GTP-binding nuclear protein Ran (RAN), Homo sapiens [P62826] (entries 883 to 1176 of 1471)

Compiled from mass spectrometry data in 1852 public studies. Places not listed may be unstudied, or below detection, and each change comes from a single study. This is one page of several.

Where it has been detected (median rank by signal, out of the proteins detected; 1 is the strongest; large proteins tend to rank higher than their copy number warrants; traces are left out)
visceral adipose tissue — #560 of 2300 (3 studies, 500 to 570)
right atrial appendage — #740 of 3900 (1 study)
N/TERT-1 keratinocytes — #980 of 6900 (1 study)
dental pulp — #350 of 870 (1 study)
left atrial appendage — #560 of 2200 (1 study)
hepatocytes — #710 of 3500 (7 studies, 560 to 1000)
surgical drain fluid — #490 of 1700 (1 study)
urothelial tumor cells — #730 of 3700 (1 study)
HFFF-TERT fibroblasts (Homo sapiens with Human betaherpesvirus 5) — #1000 of 7000 (2 studies, 750 to 1300)
Purkinje cells — #700 of 3400 (1 study)
duodenum — #440 of 1300 (2 studies, 280 to 600)
vestibular schwannoma — #290 of 530 (1 study)
vertebral bone marrow — #360 of 760 (1 study)
breast — #620 of 2300 (6 studies, 270 to 760)
soleus muscle — #910 of 4700 (2 studies, 370 to 1400)
sputum — #420 of 960 (5 studies, 220 to 460)
nucleus pulposus — #390 of 830 (1 study)
epiretinal membrane — #460 of 1200 (1 study)
liver spheroids — #820 of 3700 (2 studies, 590 to 1100)
gingival crevicular fluid — #410 of 880 (1 study)
chorionic villi — #470 of 1100 (2 studies, 290 to 660)
muscle-tendon tissue — #770 of 3000 (1 study)
kidney tubulointerstitium — #1200 of 6800 (1 study)
pleura — #1100 of 5500 (1 study)
tubulointerstitium — #540 of 1300 (1 study)
outer annulus fibrosus — #600 of 1500 (1 study)
mammary gland — #480 of 950 (1 study)
wound fluid — #440 of 750 (1 study)
inner annulus fibrosus — #510 of 970 (1 study)
SUIT-2.028 cells — #680 of 1700 (1 study)
medulla-derived Silk-Ovarioids — #400 of 580 (1 study)
urine — #780 of 2200 (3 studies, 440 to 1500)
cerebrospinal fluid — #530 of 1000 (2 studies, 530 to 540)
blood plasma — #490 of 840 (3 studies, 190 to 500)
iris — #890 of 2800 (1 study)
CHME3 cells — #1000 of 3800 (1 study)
carotid artery — #840 of 2200 (1 study)
NP/inner annulus fibrosus — #580 of 990 (1 study)
urothelial cells (Homo sapiens with BK polyomavirus) — #1600 of 7500 (1 study)
SGBS preadipocytes — #950 of 2600 (1 study)
HCA2 fibroblasts — #830 of 2000 (1 study)
mitral valve — #1100 of 3000 (1 study)
trigeminal ganglion — #990 of 2300 (1 study)
urothelial cells — #1800 of 7500 (1 study)
renal proximal tubular epithelial cells (Homo sapiens with BK polyomavirus) — #1800 of 7500 (1 study)
renal proximal tubular epithelial cells — #1900 of 7500 (1 study)
HFF cells infected with parasites (Toxoplasma gondii with Homo sapiens) — #1800 of 4000 (1 study)

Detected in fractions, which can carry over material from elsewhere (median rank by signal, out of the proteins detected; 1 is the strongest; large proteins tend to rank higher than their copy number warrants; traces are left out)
IMR-90 cells, soluble fraction — #11 of 7100 (1 study)
HEK293F cells, cytosol — #19 of 2900 (1 study)
KOPN-8 cells, cell surface — #18 of 2100 (1 study)
Expi293F cells, extracellular vesicles — #22 of 2900 (1 study)
BV-173 cells, cell surface — #23 of 2500 (1 study)
HEK293F cells, cytoplasm — #37 of 5700 (1 study)
BEL-1 cells, cell surface — #27 of 2300 (1 study)
ARH-77 cells, cell surface — #29 of 2500 (1 study)
EBV B lymphoblastoid cells, cell surface — #31 of 2700 (1 study)
16HBE14o- cells, extracellular vesicles — #18 of 830 (1 study)
HEK293 cells, nucleoplasm — #38 of 3700 (2 studies, 32 to 45)
HD-MB03 cells, nucleus — #31 of 2200 (1 study)
BLaER1 cells, chromatin — #48 of 4800 (1 study)
HIPEC cells, extracellular vesicles (Homo sapiens with Human betaherpesvirus 5) — #39 of 2300 (1 study)
MHCCLM3 cells, extracellular vesicles — #33 of 1500 (1 study)
TOM-1 cells, cell surface — #42 of 2300 (1 study)
16HBE14o- cells, microvesicles — #54 of 3800 (1 study)
MDA-MB-231 cells, cytosol — #57 of 4200 (1 study)
MHCC97L cells, extracellular vesicles — #34 of 1500 (1 study)
BEAS-2B cells, nucleus — #57 of 3600 (1 study)
K562 cells, extracellular vesicles — #40 of 1700 (2 studies, 32 to 48)
REH cells, cell surface — #47 of 2300 (1 study)
HEK293 cells, soluble fraction — #65 of 4300 (1 study)
RS4;11 cells, cell surface — #52 of 2600 (1 study)
SUP-B15 cells, cell surface — #49 of 2300 (1 study)
L363 cells, cell surface — #56 of 3000 (1 study)
HEK293T cells, virus-like particles — #13 of 150 (1 study)
SEM cells, cell surface — #51 of 2400 (1 study)
AMO-1 cells, cell surface — #54 of 2600 (3 studies, 41 to 59)
OE21 cells, culture medium — #37 of 1200 (1 study)
kidney organoids, cellular fraction — #69 of 4100 (1 study)
UM-UC-3 cells, extracellular matrix — #29 of 650 (1 study)
naive pluripotent stem cells, chromatin — #87 of 5600 (1 study)
RPMI 8226 cells, cell surface — #63 of 2900 (2 studies, 50 to 76)
BEAS-2B cells, cytoplasm — #73 of 3800 (1 study)
SU-DHL-5 cells, chromatin — #69 of 3400 (1 study)
MM.1S cells, cell surface — #66 of 2900 (1 study)
HEK293 cells, cytosol — #58 of 2200 (2 studies, 30 to 85)
HIPEC cells, extracellular vesicles — #59 of 2200 (1 study)
virions (Zaire ebolavirus with Homo sapiens) — #72 of 3300 (1 study)
MIA PaCa-2 cells, soluble fraction — #57 of 2000 (1 study)
activated naive B cells, cytoplasm — #31 of 560 (1 study)
MEG-01 cells, secretome — #64 of 2300 (1 study)
apoptotic bodies, extracellular vesicles — #63 of 2200 (1 study)
foreskin fibroblasts, cytoplasm — #100 of 5900 (1 study)
neuroblastoma tumoroids, culture medium — #47 of 1200 (1 study)
MIHA cells, extracellular vesicles — #58 of 1800 (1 study)
16HBE14o- cells, microvesicles (Homo sapiens with Mycobacteroides abscessus) — #94 of 4500 (1 study)
LNCaP cells, extracellular vesicles — #88 of 3800 (1 study)
neuroblastoma xenograft, plasma membrane — #93 of 4300 (1 study)
engineered vascular tissue, soluble extract — #130 of 8100 (1 study)
myeloma plasma cells, cell surface — #65 of 2000 (1 study)
C91/PL cells, virions (Homo sapiens with Human T-lymphotropic virus 1) — #66 of 2100 (1 study)
CD138+ myeloma plasma cells, cell surface — #33 of 510 (1 study)
SiHa cells, cytoplasm — #70 of 2200 (1 study)
HEK293 cells, nucleus — #53 of 1200 (1 study)
U2OS cells, chromatin — #94 of 3600 (2 studies, 87 to 100)
engineered vascular tissue, ECM-enriched extract (guanidine) — #140 of 7800 (1 study)
angular gyrus, sarkosyl-insoluble fraction — #140 of 7500 (1 study)
HUVEC, extracellular matrix deposit — #68 of 1700 (1 study)
fetal cortex cerebroids, soluble ECM fraction — #89 of 2800 (1 study)
kidney organoids, extracellular matrix — #100 of 3500 (1 study)
KG-1a cells, SMA-resistant membranes — #87 of 2700 (1 study)
HEK293 cells, Sarkosyl-soluble fraction — #100 of 3300 (1 study)
umbilical vein endothelial cells, mitochondria (Homo sapiens with Acinetobacter baumannii) — #88 of 2600 (1 study)
KE-37 cells, centrosomes — #96 of 3000 (1 study)
HAP1 cells, nucleus — #88 of 2400 (1 study)
U2OS cells, mitochondria-enriched membranes — #110 of 3900 (1 study)
HCT116 cells, culture medium — #90 of 2400 (2 studies, 49 to 130)
PANC-1 cells, extracellular vesicles — #92 of 2500 (1 study)
Jurkat cells, nucleus — #80 of 1900 (1 study)
U937 cells, culture medium — #85 of 2100 (1 study)
fetal cortex cerebroids, cellular CHAPS-soluble fraction — #97 of 2700 (1 study)
endothelial cell-pericyte junctions, cell-cell junctions — #47 of 630 (1 study)
MDA-MB-231 cells, membranes — #120 of 4300 (1 study)
SW480 cells, culture medium — #110 of 3700 (2 studies, 110 to 120)
Caco-2 cells, culture medium — #86 of 2100 (2 studies, 42 to 130)
K562 cells, lysosomal insoluble fraction — #110 of 3600 (1 study)
HEK293F cells, microsomes — #120 of 3500 (1 study)
COLO 205 cells, culture medium — #93 of 2200 (1 study)
induced pluripotent stem cells, mitochondria-enriched membranes — #110 of 3300 (1 study)
CD4+ T cells, extracellular vesicles — #63 of 1000 (1 study)
T24 cells, extracellular matrix — #59 of 880 (1 study)
RPE1 cells, DNA-protein cross-links — #94 of 2200 (1 study)
HEK293F cells, nucleus — #140 of 5100 (1 study)
LS1034 cells, culture medium — #150 of 5700 (1 study)
pancreatic cancer cells, culture medium — #74 of 1300 (1 study)
iPSC-derived cardiac fibroblast matrix, decellularized extracellular matrix — #160 of 5700 (1 study)
SK-OV-3 cells, extracellular vesicles — #70 of 1200 (1 study)
HEK293T cells, FUS droplets — #100 of 2400 (1 study)
umbilical vein endothelial cells, culture medium — #23 of 120 (1 study)
induced pluripotent stem cells, culture medium — #84 of 1600 (1 study)
breast adipose tissue, extracellular vesicles — #100 of 2300 (1 study)
MDA-MB-231 cells, sheddome supernatant — #97 of 2100 (1 study)
vascular smooth muscle cells, extracellular vesicles — #100 of 2300 (2 studies, 61 to 150)
HCT116 cells, extracellular vesicles — #76 of 1200 (2 studies, 74 to 79)
AGS cells, extracellular vesicles (Homo sapiens with Helicobacter pylori) — #87 of 1600 (1 study)
HPDE6-C7 cells, cell-derived extracellular matrix — #53 of 570 (1 study)
lung, soluble fraction — #110 of 2300 (1 study)
J82 cells, extracellular matrix — #46 of 430 (1 study)
pancreatic cancer cell lines, cell surface — #130 of 3600 (1 study)
HEK293 cells, extracellular vesicles — #62 of 770 (1 study)
NCCIT cells, membranes — #130 of 3400 (1 study)
retina, extracellular vesicles — #81 of 1300 (1 study)
podocytes, integrin adhesion complexes — #38 of 280 (1 study)
U2OS cells, nucleus — #110 of 2300 (2 studies, 48 to 180)
brain microvascular endothelial cells, extracellular vesicles — #92 of 1500 (3 studies, 89 to 120)
HL-60 cells, SMA-resistant membranes — #87 of 1400 (1 study)
MDA-MB-231 cells, nucleus — #160 of 4600 (1 study)
foreskin fibroblasts, nucleus — #160 of 4500 (1 study)
K562 cells, NP-40-soluble fraction — #180 of 5400 (1 study)
brain microvascular endothelial cells, culture medium — #98 of 1700 (1 study)
HT-29 cells, culture medium — #110 of 2200 (1 study)
HEK293T cells, SEC61b-positive ER membrane vesicles — #99 of 1700 (1 study)
LAPC-4 cells, extracellular vesicles — #180 of 5600 (1 study)
AC16 cells, extracellular vesicles — #110 of 2000 (1 study)
T cells, extracellular vesicles — #59 of 560 (1 study)
prostate cancer cells, culture medium — #150 of 3600 (2 studies, 30 to 270)
pancreatic cancer cell lines, nucleus — #140 of 2800 (1 study)
PC-3 cells, extracellular vesicles — #81 of 1000 (3 studies, 56 to 150)
HT-29 cells, extracellular vesicles — #130 of 2300 (1 study)
HCT116 cells, nucleus — #160 of 3500 (3 studies, 100 to 170)
frontal cortex, sarkosyl-insoluble fraction — #120 of 2100 (1 study)
breast cancer bone metastatic cells, Dact1 condensates — #87 of 1100 (1 study)
HEK293 cells, chromatin — #180 of 4500 (1 study)
THP-1 macrophages, culture medium — #85 of 970 (3 studies, 71 to 100)
MDA-MB-231 cells, exosomes — #63 of 530 (1 study)
MCF7 cells, cytosol — #78 of 810 (1 study)
SH-SY5Y cells, cell surface — #130 of 2300 (1 study)
IMR-5 cells, plasma membrane — #190 of 4500 (1 study)
A549 cells, culture medium — #150 of 2900 (2 studies, 57 to 240)
COLO 205 cells, extracellular vesicles — #130 of 2100 (1 study)
neutrophils, cytosol — #110 of 1500 (1 study)
U2OS cells, mitochondrial membranes — #170 of 3600 (1 study)
HCT116 cells, cytoplasm — #160 of 3000 (2 studies, 60 to 250)
NCI-H358 cells in decellularized lung scaffold, extracellular matrix extract (Homo sapiens with Rattus norvegicus) — #160 of 3000 (1 study)
MCF-7 cells, extracellular vesicles — #130 of 2000 (4 studies, 40 to 250)
HUVEC, culture medium — #160 of 3100 (1 study)
LoVo cells, culture medium — #130 of 2100 (1 study)
pancreatic ductal adenocarcinoma cells, secretome — #170 of 3100 (1 study)
T128 cells, cell surface — #160 of 2800 (1 study)
trophectoderm stem cells, cell surface — #97 of 1000 (1 study)
HT-1197 cells, amyloid fraction — #120 of 1500 (1 study)
Kelly cells, plasma membrane — #180 of 3400 (1 study)
786-O cells, extracellular vesicles — #82 of 690 (1 study)
pancreatic cancer stem cells, culture medium — #120 of 1400 (1 study)
SH-SY5Y cells, extracellular neuromelanin-like granules — #140 of 1900 (1 study)
LoVo cells, extracellular vesicles — #140 of 2000 (1 study)
A431 cells, culture medium — #110 of 1100 (1 study)
NGP cells, plasma membrane — #240 of 5500 (1 study)
fibroblasts, cytosol — #260 of 6100 (1 study)
iPSC-derived cortical neurons, insoluble fraction — #190 of 3200 (1 study)
HPDE cells, culture medium — #150 of 2000 (1 study)
Caco-2 cells, extracellular vesicles — #140 of 1700 (1 study)
SK-MEL-147 cells, extracellular vesicles — #78 of 500 (1 study)
glioblastoma cells, mitochondria-associated membranes — #300 of 7500 (1 study)
HEK293 cells, polysome fractions 9-10 — #190 of 2900 (1 study)
MOLM-13 cells, mitochondria — #160 of 2100 (1 study)
SH-SY5Y cells, plasma membrane — #240 of 4600 (1 study)
fibroblasts, cytosol (Homo sapiens with Murine respirovirus) — #270 of 5900 (1 study)
SK-N-BE(2)-C cells, plasma membrane — #250 of 4900 (1 study)
JEG-3 cells, extracellular vesicles (Homo sapiens with Zika virus) — #140 of 1600 (1 study)
PLB-985 cells, extracellular vesicles — #140 of 1500 (1 study)
HEK293 cells, exported nanoparticle-condensate complexes — #180 of 2500 (1 study)
JEG-3 cells, extracellular vesicles — #150 of 1600 (1 study)
cerebral cortex, sarkosyl-insoluble fraction — #160 of 1800 (1 study)
ARPE-19 cells, extracellular vesicles — #150 of 1700 (1 study)
breast cancer cell lines, culture medium — #140 of 1500 (1 study)
HEK293F cells, sucrose cushion pellet — #170 of 2000 (1 study)
RKO cells, culture medium — #180 of 2200 (1 study)
RPE1 cells, chromatin — #250 of 4600 (1 study)
H69AR cells, membranes — #110 of 830 (1 study)
NB-EBC1 cells, plasma membrane — #270 of 5000 (1 study)
MDA-MB-231 cells, extracellular vesicles — #160 of 1800 (7 studies, 71 to 360)
LN-308 cells, culture medium — #120 of 1100 (1 study)
P493-6 cells, membranes — #200 of 2700 (1 study)
REH cells, nucleus — #140 of 1400 (1 study)
HEK293T cells, microsomes — #310 of 6400 (1 study)
PLB-985 cells, extracellular vesicles (Homo sapiens with Aspergillus fumigatus) — #150 of 1500 (1 study)
MOLM-14 cells, extracellular vesicles — #210 of 2800 (1 study)
cerebral organoids, extracellular vesicles — #140 of 1300 (1 study)
monocyte-derived macrophages, cell surface — #120 of 890 (1 study)
MDA-MB-231 cells, mitochondria — #180 of 2100 (1 study)
HepG2 cells, culture medium — #140 of 1100 (1 study)
HepaRG cells, culture medium — #100 of 640 (1 study)
C-33 A cells, cytoplasm — #200 of 2300 (1 study)
NLF cells, plasma membrane — #270 of 4300 (1 study)
U2OS cells, SDS-insoluble fraction — #130 of 1000 (1 study)
brain microvascular endothelial cells, extracellular vesicles (Homo sapiens with Escherichia coli) — #150 of 1200 (1 study)
coronary artery endothelial cells, nucleus — #140 of 1200 (1 study)
RL95-2 cells, extracellular vesicles — #160 of 1400 (1 study)
MCF7 cells, nucleus — #130 of 980 (1 study)
brain, sarkosyl-insoluble fraction — #220 of 2500 (1 study)
retina, lysis buffer extract — #290 of 4400 (1 study)
HNSCC cell lines, culture medium — #240 of 3000 (1 study)
cancer-associated myofibroblasts, culture medium — #140 of 1000 (1 study)
AGS cells, extracellular vesicles — #170 of 1400 (1 study)
HEK293T cells, extracellular vesicles — #210 of 2300 (4 studies, 140 to 430)
frontal cortex, high-speed pellet — #150 of 1100 (1 study)
NCI-H2081 cells, culture medium — #170 of 1400 (1 study)
K562 cells, lysosomes — #270 of 3700 (1 study)
Jurkat cells, SMA-resistant membranes — #170 of 1500 (1 study)
DOK cells, migrasomes — #210 of 2300 (1 study)
BJ fibroblasts, protein aggregates — #170 of 1500 (1 study)
A3.01 cells, extracellular vesicles — #120 of 770 (1 study)
K562 cells, mitochondria insoluble fraction — #230 of 2700 (1 study)
H2228 cells, culture medium — #170 of 1300 (1 study)
virions (Human betaherpesvirus 5 with Homo sapiens) — #220 of 2300 (2 studies, 150 to 280)
glioblastoma cells, culture medium — #220 of 2300 (2 studies, 130 to 320)
PANC-1 cells, culture medium — #220 of 2200 (2 studies, 190 to 240)
keratinocytes, integrin adhesion complexes — #180 of 1500 (1 study)
tumoroids, culture medium — #130 of 760 (1 study)
regulatory T cells, extracellular vesicles — #140 of 840 (1 study)
fibroblasts, mitochondria-enriched membranes — #260 of 3100 (1 study)
HEK293T cells, culture medium — #190 of 1600 (1 study)
H1299 cells, nuclear inclusions — #280 of 3300 (1 study)
brain, total lysate — #160 of 1100 (1 study)
WI-26 fibroblasts, culture medium — #220 of 2000 (1 study)
CD8+ T cells, extracellular vesicles — #120 of 580 (1 study)
angular gyrus, Sarkosyl-soluble fraction — #310 of 4000 (1 study)
Huh7 cells, culture medium — #180 of 1400 (1 study)
amniotic fluid, extracellular vesicles — #280 of 3400 (3 studies, 260 to 410)
NCI-H358 tumoroids, extracellular matrix extract — #250 of 2500 (1 study)
HEK293 cells, culture medium — #210 of 1900 (2 studies, 120 to 310)
lung, insoluble fraction — #180 of 1400 (1 study)
iPSC-derived astrocytes, extracellular vesicles (Homo sapiens with JC polyomavirus) — #300 of 3600 (1 study)
NALM-6 cells, SMA-resistant membranes — #120 of 580 (1 study)
MRC-5 cells, extracellular vesicles — #150 of 830 (1 study)
spinal cord, synaptoneurosomes — #380 of 5500 (1 study)
NBL-S cells, plasma membrane — #360 of 4800 (1 study)
BJAB cells, cell surface — #160 of 940 (1 study)
MCF-12F cells, mitochondria — #240 of 2100 (1 study)
T47D cells, mitochondria — #240 of 2100 (1 study)
iPSC-derived astrocytes, culture medium — #300 of 3100 (1 study)
colorectal cancer organoids, culture medium — #320 of 3700 (1 study)
cardiac progenitor cells, extracellular vesicles — #170 of 960 (2 studies, 110 to 220)
H3255 cells, culture medium — #160 of 840 (1 study)
SUIT-2 cells, culture medium — #230 of 1900 (1 study)
1411H cells, culture medium — #170 of 990 (1 study)
KU812 cells, RNA-binding proteome — #200 of 1400 (1 study)
umbilical vein endothelial cells, mitochondria — #290 of 2900 (1 study)
MIA PaCa-2 cells, culture medium — #280 of 2600 (2 studies, 220 to 330)
placental mesenchymal stromal cells, extracellular vesicles — #160 of 880 (1 study)
HCT116 cells, membranes — #310 of 3100 (2 studies, 260 to 350)
HCT116 cells, mitochondria — #290 of 2700 (1 study)
iPSC-derived astrocytes, extracellular vesicles — #340 of 3600 (1 study)
SW480 cells, extracellular vesicles — #230 of 1600 (2 studies, 200 to 250)